**Danio rerio lhpp (Phospholysine phosphohistidine inorganic pyrophosphate phosphatase)**

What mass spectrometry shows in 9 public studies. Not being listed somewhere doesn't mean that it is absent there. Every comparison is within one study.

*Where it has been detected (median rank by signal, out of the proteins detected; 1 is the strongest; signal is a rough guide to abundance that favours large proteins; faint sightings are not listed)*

  retina	#470 of 1300 (1 study)
  brain	#440 of 800 (1 study)
  testis	#710 of 1100 (1 study)
  sperm	#1700 of 4700 (1 study)
  ventricle	#1800 of 5000 (1 study)
  liver	#1900 of 5200 (1 study)
  atrium	#2000 of 5300 (1 study)
  embryo	#4500 of 7700 (1 study)
  PAC2 cells	#4200 of 6400 (1 study)
  larval trunk	#4600 of 6800 (1 study)

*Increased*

  zebrafish PAC2 embryonic cell line cultured cells | day 14 (stationary phase) vs day 8 (exponential phase) | 1.5-fold (n=4)